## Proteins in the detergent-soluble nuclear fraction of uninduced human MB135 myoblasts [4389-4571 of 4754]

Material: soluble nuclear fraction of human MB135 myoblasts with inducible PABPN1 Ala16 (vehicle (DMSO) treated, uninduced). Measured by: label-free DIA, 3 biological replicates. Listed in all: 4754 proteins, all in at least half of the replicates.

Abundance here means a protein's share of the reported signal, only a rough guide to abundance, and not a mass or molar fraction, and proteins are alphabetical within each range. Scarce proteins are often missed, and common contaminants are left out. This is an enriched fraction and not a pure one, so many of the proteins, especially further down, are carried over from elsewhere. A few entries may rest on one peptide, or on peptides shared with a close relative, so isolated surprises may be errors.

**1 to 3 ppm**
• ABCC3 (ATP-binding cassette sub-family C member 3) [O15438]: usual location: basolateral cell membrane and basal cell membrane
• ABRAXAS2 (BRISC complex subunit Abraxas 2) [Q15018]: usual location: cytoplasm and nucleus
• ADPGK (ADP-dependent glucokinase) [Q9BRR6]: usual location: secreted
• AHR (Aryl hydrocarbon receptor) [P35869]: usual location: cytoplasm and nucleus
• AKT1 (RAC-alpha serine/threonine-protein kinase) [P31749]: usual location: cytoplasm and nucleus
• ALG1 (Chitobiosyldiphosphodolichol beta-mannosyltransferase) [Q9BT22]: usual location: endoplasmic reticulum
• AP4E1 (AP-4 complex subunit epsilon-1) [Q9UPM8]: usual location: Golgi
• ARL2 (ADP-ribosylation factor-like protein 2) [P36404]: usual location: mitochondrion and cytoplasm
• ARL8A/ARL8B (ADP-ribosylation factor-like protein 8A) [Q96BM9]: usual location: late endosome membrane and lysosome
• ARSB (Arylsulfatase B) [P15848]: usual location: lysosome and cell surface
• ASL (Argininosuccinate lyase) [P04424]
• ASXL2 (Putative Polycomb group protein ASXL2) [Q76L83]: usual location: nucleus
• ATE1 (Arginyl-tRNA--protein transferase 1) [O95260]: usual location: nucleus and cytoplasm
• ATG9A (Autophagy-related protein 9A) [Q7Z3C6]: usual location: preautophagosomal structure membrane and cytoplasmic vesicle
• ATM (Serine-protein kinase ATM) [Q13315]: usual location: nucleus and cytoplasmic vesicle
• ATXN3 (Ataxin-3) [P54252]: usual location: nucleus and lysosome
• BNIP3L/BNIP3 (BCL2/adenovirus E1B 19 kDa protein-interacting protein 3-like) [O60238]: usual location: nucleus and endoplasmic reticulum
• CCDC6 (Coiled-coil domain-containing protein 6) [Q16204]: usual location: cytoplasm and cytoskeleton
• CD99 (CD99 antigen) [P14209]: usual location: membrane
• CENPO (Centromere protein O) [Q9BU64]: usual location: nucleus and chromosome
• CFDP1 (Craniofacial development protein 1) [Q9UEE9]: usual location: chromosome and centromere
• CLIP2 (CAP-Gly domain-containing linker protein 2) [Q9UDT6]: usual location: cytoplasm and cytoskeleton
• CRBN (Protein cereblon) [Q96SW2]: usual location: cytoplasm and nucleus
• CREG1 (Protein CREG1) [O75629]: usual location: secreted
• CRELD1 (Protein disulfide isomerase CRELD1) [Q96HD1]: usual location: membrane
• CROT (Peroxisomal carnitine O-octanoyltransferase) [Q9UKG9]: usual location: peroxisome
• CSNK1G1/CSNK1G3 (Casein kinase I isoform gamma-1) [Q9HCP0]: usual location: cytoplasm
• CUL7 (Cullin-7) [Q14999]: usual location: cytoplasm and cytoskeleton
• CWF19L2 (CWF19-like protein 2) [Q2TBE0]
• DDI2 (Protein DDI1 homolog 2) [Q5TDH0]: usual location: cytoplasm and cytosol
• DHCR7 (7-dehydrocholesterol reductase) [Q9UBM7]: usual location: endoplasmic reticulum
• DHRS1 (Dehydrogenase/reductase SDR family member 1) [Q96LJ7]: usual location: endoplasmic reticulum
• DNAJC21 (DnaJ homolog subfamily C member 21) [Q5F1R6]: usual location: cytoplasm and nucleus
• DNMT3A (DNA (cytosine-5)-methyltransferase 3A) [Q9Y6K1]: usual location: nucleus and chromosome
• DPYD (Dihydropyrimidine dehydrogenase [NADP(+)]) [Q12882]: usual location: cytoplasm
• DUS3L (tRNA-dihydrouridine(47) synthase [NAD(P)(+)]-like) [Q96G46]
• EARS2 (Nondiscriminating glutamyl-tRNA synthetase EARS2, mitochondrial) [Q5JPH6]: usual location: mitochondrion
• ECE1 (Endothelin-converting enzyme 1) [P42892]: usual location: cell membrane
• EIF2B4 (Translation initiation factor eIF2B subunit delta) [Q9UI10]: usual location: cytoplasm and cytosol
• EIF4ENIF1 (Eukaryotic translation initiation factor 4E transporter) [Q9NRA8]: usual location: cytoplasm and p-body
• ELP5 (Elongator complex protein 5) [Q8TE02]: usual location: nucleus and cytoplasm
• FAM210A (Protein FAM210A) [Q96ND0]: usual location: membrane and mitochondrion
• FAM91A1 (Protein FAM91A1) [Q658Y4]: usual location: Golgi and cytoplasmic vesicle
• FBXO7 (F-box only protein 7) [Q9Y3I1]: usual location: cytoplasm and nucleus
• FITM2 (Acyl-coenzyme A diphosphatase FITM2) [Q8N6M3]: usual location: endoplasmic reticulum
• FN3KRP (Ketosamine-3-kinase) [Q9HA64]
• FOXRED1 (FAD-dependent oxidoreductase domain-containing protein 1) [Q96CU9]: usual location: mitochondrion
• FSTL1 (Follistatin-related protein 1) [Q12841]: usual location: secreted
• FYCO1 (FYVE and coiled-coil domain-containing protein 1) [Q9BQS8]: usual location: cytoplasmic vesicle and autophagosome
• GCDH (Glutaryl-CoA dehydrogenase, mitochondrial) [Q92947]: usual location: mitochondrion
• GCSH (Glycine cleavage system H protein, mitochondrial) [P23434]: usual location: mitochondrion
• GOLGB1 (Golgin subfamily B member 1) [Q14789]: usual location: Golgi
• GTF2E1 (General transcription factor IIE subunit 1) [P29083]: usual location: nucleus
• HMBOX1 (Homeobox-containing protein 1) [Q6NT76]: usual location: nucleus and cytoplasm
• HOXC10 (Homeobox protein Hox-C10) [Q9NYD6]: usual location: nucleus
• HPS6 (BLOC-2 complex member HPS6) [Q86YV9]: usual location: microsome membrane and cytoplasm
• IFIT5 (Interferon-induced protein with tetratricopeptide repeats 5) [Q13325]: usual location: cell projection and ruffle membrane
• IGF2BP1 (Insulin-like growth factor 2 mRNA-binding protein 1) [Q9NZI8]: usual location: nucleus and cytoplasm
• INO80B (INO80 complex subunit B) [Q9C086]: usual location: nucleus and nucleolus
• IPO11 (Importin-11) [Q9UI26]: usual location: cytoplasm and nucleus
• IRF3 (Interferon regulatory factor 3) [Q14653]: usual location: cytoplasm and nucleus
• IRGQ (Immunity-related GTPase family Q protein) [Q8WZA9]: usual location: lysosome and cytoplasmic vesicle
• ISCU (Iron-sulfur cluster assembly enzyme ISCU) [Q9H1K1]: usual location: mitochondrion and cytoplasm
• ITSN2 (Intersectin-2) [Q9NZM3]: usual location: cytoplasm
• KBTBD11 (Kelch repeat and BTB domain-containing protein 11) [O94819]
• KCT2 (Keratinocyte-associated transmembrane protein 2) [Q8NC54]: usual location: membrane
• KDM5C (Lysine-specific demethylase 5C) [P41229]: usual location: nucleus
• KIN (DNA/RNA-binding protein KIN17) [O60870]: usual location: nucleus and cytoplasm
• KMT2C (Histone-lysine N-methyltransferase 2C) [Q8NEZ4]: usual location: nucleus
• KMT5A (N-lysine methyltransferase KMT5A) [Q9NQR1]: usual location: nucleus and chromosome
• KNOP1 (Lysine-rich nucleolar protein 1) [Q1ED39]: usual location: nucleus and nucleolus
• LETMD1 (LETM1 domain-containing protein 1) [Q6P1Q0]: usual location: mitochondrion and nucleus
• LMTK2 (Serine/threonine-protein kinase LMTK2) [Q8IWU2]: usual location: membrane
• MAN1B1 (Endoplasmic reticulum mannosyl-oligosaccharide 1,2-alpha-mannosidase) [Q9UKM7]: usual location: endoplasmic reticulum
• MAPK9 (Mitogen-activated protein kinase 9) [P45984]: usual location: cytoplasm and nucleus
• MAPKAPK2 (MAP kinase-activated protein kinase 2) [P49137]: usual location: cytoplasm and nucleus
• MCAT (Malonyl-CoA-acyl carrier protein transacylase, mitochondrial) [Q8IVS2]: usual location: mitochondrion
• MDFIC (MyoD family inhibitor domain-containing protein) [Q9P1T7]: usual location: nucleus and nucleolus
• MED31 (Mediator of RNA polymerase II transcription subunit 31) [Q9Y3C7]: usual location: nucleus
• MED7 (Mediator of RNA polymerase II transcription subunit 7) [O43513]: usual location: nucleus
• METTL16 (RNA N(6)-adenosine-methyltransferase METTL16) [Q86W50]: usual location: nucleus and cytoplasm
• METTL26 (Methyltransferase-like 26) [Q96S19]
• MGME1 (Mitochondrial genome maintenance exonuclease 1) [Q9BQP7]: usual location: mitochondrion
• MIA2 (Melanoma inhibitory activity protein 2) [Q96PC5]: usual location: endoplasmic reticulum
• MICOS13 (MICOS complex subunit MIC13) [Q5XKP0]: usual location: mitochondrion
• MLYCD (Malonyl-CoA decarboxylase, mitochondrial) [O95822]: usual location: cytoplasm and mitochondrion
• MMGT1 (ER membrane protein complex subunit 5) [Q8N4V1]: usual location: endoplasmic reticulum and Golgi
• MON2 (Protein MON2 homolog) [Q7Z3U7]: usual location: early endosome membrane
• MPST (3-mercaptopyruvate sulfurtransferase) [P25325]: usual location: cytoplasm and mitochondrion
• MPZL1 (Myelin protein zero-like protein 1) [O95297]: usual location: membrane
• MRPL34 (Large ribosomal subunit protein bL34m) [Q9BQ48]: usual location: mitochondrion
• MRPS26 (Small ribosomal subunit protein mS26) [Q9BYN8]: usual location: mitochondrion
• MRPS33 (Small ribosomal subunit protein mS33) [Q9Y291]: usual location: mitochondrion
• MSL3 (MSL complex subunit 3) [Q8N5Y2]: usual location: nucleus
• MT-CO1 (Cytochrome c oxidase subunit 1) [P00395]: usual location: mitochondrion
• MTCL2 (Microtubule cross-linking factor 2) [O94964]: usual location: cytoplasm and cytoskeleton
• MTOR (Serine/threonine-protein kinase mTOR) [P42345]: usual location: lysosome and endoplasmic reticulum
• MYCBP2 (E3 ubiquitin-protein ligase MYCBP2) [O75592]: usual location: nucleus and cell projection
• MYH2 (Myosin-2) [Q9UKX2]: usual location: cytoplasm and myofibril
• MYMX (Protein myomixer) [A0A1B0GTQ4]: usual location: cell membrane
• NACC2/NACC1 (Nucleus accumbens-associated protein 2) [Q96BF6]: usual location: nucleus
• NCDN (Neurochondrin) [Q9UBB6]: usual location: cytoplasm and cytosol
• NCS1 (Neuronal calcium sensor 1) [P62166]: usual location: Golgi and postsynaptic density
• NDUFB1 (NADH dehydrogenase [ubiquinone] 1 beta subcomplex subunit 1) [O75438]: usual location: mitochondrion
• NEK9 (Serine/threonine-protein kinase Nek9) [Q8TD19]: usual location: cytoplasm and nucleus
• NFKB2 (Nuclear factor NF-kappa-B p100 subunit) [Q00653]: usual location: nucleus and cytoplasm
• NMD3 (60S ribosomal export protein NMD3) [Q96D46]: usual location: cytoplasm and nucleus
• NUDCD3 (NudC domain-containing protein 3) [Q8IVD9]
• OBP2B (Odorant-binding protein 2b) [Q9NPH6]: usual location: secreted
• OSBPL3 (Oxysterol-binding protein-related protein 3) [Q9H4L5]: usual location: endoplasmic reticulum and cytoplasm
• PCDHB7 (Protocadherin beta-7) [Q9Y5E2]: usual location: cell membrane
• PCLAF (PCNA-associated factor) [Q15004]: usual location: nucleus and cytoplasm
• PEX16 (Peroxisomal membrane protein PEX16) [Q9Y5Y5]: usual location: peroxisome
• PEX3 (Peroxisomal biogenesis factor 3) [P56589]: usual location: peroxisome
• PHYHD1 (Phytanoyl-CoA dioxygenase domain-containing protein 1) [Q5SRE7]
• PLXNA1 (Plexin-A1) [Q9UIW2]: usual location: cell membrane
• POLA1 (DNA polymerase alpha catalytic subunit) [P09884]: usual location: nucleus and cytoplasm
• PPP1R21 (Protein phosphatase 1 regulatory subunit 21) [Q6ZMI0]: usual location: early endosome
• PRAMEF17 (PRAME family member 17) [Q5VTA0]
• PRKCI (Protein kinase C iota type) [P41743]: usual location: cytoplasm and membrane
• PRPSAP1 (Phosphoribosyl pyrophosphate synthase-associated protein 1) [Q14558]
• PSENEN (Gamma-secretase subunit PEN-2) [Q9NZ42]: usual location: endoplasmic reticulum and Golgi
• PTTG1IP (Pituitary tumor-transforming gene 1 protein-interacting protein) [P53801]: usual location: membrane and cytoplasm
• QSOX2 (Sulfhydryl oxidase 2) [Q6ZRP7]: usual location: membrane and secreted
• RANBP6 (Ran-binding protein 6) [O60518]: usual location: cytoplasm and nucleus
• RBBP9 (Serine hydrolase RBBP9) [O75884]
• RBPMS (RNA-binding protein with multiple splicing) [Q93062]: usual location: nucleus and cytoplasm
• REPS1 (RalBP1-associated Eps domain-containing protein 1) [Q96D71]: usual location: membrane and clathrin-coated pit
• RIN1 (Ras and Rab interactor 1) [Q13671]: usual location: cytoplasm and membrane
• RIOX2 (Ribosomal oxygenase 2) [Q8IUF8]: usual location: nucleus and nucleolus
• RNASEH2B (Ribonuclease H2 subunit B) [Q5TBB1]: usual location: nucleus
• RNF214 (RING finger protein 214) [Q8ND24]
• RPUSD3 (Mitochondrial mRNA pseudouridine synthase RPUSD3) [Q6P087]: usual location: mitochondrion
• RSRC1 (Serine/Arginine-related protein 53) [Q96IZ7]: usual location: nucleus and cytoplasm
• RWDD4 (RWD domain-containing protein 4) [Q6NW29]
• SERINC3 (Serine incorporator 3) [Q13530]: usual location: cell membrane and Golgi
• SH3KBP1 (SH3 domain-containing kinase-binding protein 1) [Q96B97]: usual location: cytoplasm and cytoskeleton
• SLC1A3 (Excitatory amino acid transporter 1) [P43003]: usual location: cell membrane
• SLC25A20 (Mitochondrial carnitine/acylcarnitine carrier protein) [O43772]: usual location: mitochondrion
• SLC38A2 (Sodium-coupled neutral amino acid symporter 2) [Q96QD8]: usual location: cell membrane
• SLC8A1 (Sodium/calcium exchanger 1) [P32418]: usual location: cell membrane
• SMG9 (Nonsense-mediated mRNA decay factor SMG9) [Q9H0W8]
• SP1 (Transcription factor Sp1) [P08047]: usual location: nucleus and cytoplasm
• SPTLC2 (Serine palmitoyltransferase 2) [O15270]: usual location: endoplasmic reticulum
• SRGAP2 (SLIT-ROBO Rho GTPase-activating protein 2) [O75044]: usual location: cell membrane and cell projection
• STX2 (Syntaxin-2) [P32856]: usual location: membrane
• TAB1 (TGF-beta-activated kinase 1 and MAP3K7-binding protein 1) [Q15750]: usual location: cytoplasm and cytosol
• TBC1D17 (TBC1 domain family member 17) [Q9HA65]: usual location: cytoplasmic vesicle and autophagosome
• TBC1D2 (TBC1 domain family member 2A) [Q9BYX2]: usual location: cytoplasm and cytoplasmic vesicle
• TBC1D23 (TBC1 domain family member 23) [Q9NUY8]: usual location: Golgi and cytoplasmic vesicle
• TBC1D24 (TBC1 domain family member 24) [Q9ULP9]: usual location: cell membrane and cytoplasm
• TBC1D2B (TBC1 domain family member 2B) [Q9UPU7]: usual location: early endosome
• TBL1X/TBL1Y (F-box-like/WD repeat-containing protein TBL1X) [O60907]: usual location: nucleus
• TEP1 (Telomerase protein component 1) [Q99973]: usual location: nucleus and chromosome
• TFB1M (Dimethyladenosine transferase 1, mitochondrial) [Q8WVM0]: usual location: mitochondrion
• TMEM138 (Transmembrane protein 138) [Q9NPI0]: usual location: vacuole and cell projection
• TMEM168 (Transmembrane protein 168) [Q9H0V1]: usual location: nucleus
• TMEM179B (Transmembrane protein 179B) [Q7Z7N9]: usual location: membrane
• TMOD2 (Tropomodulin-2) [Q9NZR1]: usual location: cytoplasm and cytoskeleton
• TOMM40L (Mitochondrial import receptor subunit TOM40B) [Q969M1]: usual location: mitochondrion
• TOMM7 (Mitochondrial import receptor subunit TOM7 homolog) [Q9P0U1]: usual location: mitochondrion
• TP53RK (EKC/KEOPS complex subunit TP53RK) [Q96S44]: usual location: cytoplasm and nucleus
• TRAFD1 (TRAF-type zinc finger domain-containing protein 1) [O14545]
• TRIM23 (E3 ubiquitin-protein ligase TRIM23) [P36406]: usual location: cytoplasm and endomembrane system
• TRIM26 (Tripartite motif-containing protein 26) [Q12899]: usual location: cytoplasm and nucleus
• TRIP11 (Thyroid receptor-interacting protein 11) [Q15643]: usual location: Golgi and cytoplasm
• TXLNG (Gamma-taxilin) [Q9NUQ3]: usual location: nucleus and cytoplasm
• UBE2O ((E3-independent) E2 ubiquitin-conjugating enzyme) [Q9C0C9]: usual location: cytoplasm and nucleus
• UBR1 (E3 ubiquitin-protein ligase UBR1) [Q8IWV7]: usual location: cytoplasm and cytosol
• UPF3B (Regulator of nonsense transcripts 3B) [Q9BZI7]: usual location: nucleus and cytoplasm
• USE1 (Vesicle transport protein USE1) [Q9NZ43]: usual location: endoplasmic reticulum
• WASL (Actin nucleation-promoting factor WASL) [O00401]: usual location: cytoplasm and cytoskeleton
• WDR20 (WD repeat-containing protein 20) [Q8TBZ3]: usual location: cytoplasm and nucleus
• WDR6 (tRNA (34-2'-O)-methyltransferase regulator WDR6) [Q9NNW5]: usual location: cytoplasm
• WIPF1 (WAS/WASL-interacting protein family member 1) [O43516]: usual location: cytoplasmic vesicle and cytoplasm
• WIPI1 (WD repeat domain phosphoinositide-interacting protein 1) [Q5MNZ9]: usual location: Golgi and endosome
• XYLT2 (Xylosyltransferase 2) [Q9H1B5]: usual location: Golgi and secreted
• YPEL5 (Protein yippee-like 5) [P62699]: usual location: nucleus and cytoplasm
• ZBTB2 (Zinc finger and BTB domain-containing protein 2) [Q8N680]: usual location: nucleus
• ZCCHC3 (Zinc finger CCHC domain-containing protein 3) [Q9NUD5]: usual location: cytoplasm
• ZKSCAN1 (Zinc finger protein with KRAB and SCAN domains 1) [P17029]: usual location: nucleus
• ZNF22 (Zinc finger protein 22) [P17026]: usual location: nucleus
• ZZZ3 (ZZ-type zinc finger-containing protein 3) [Q8IYH5]: usual location: nucleus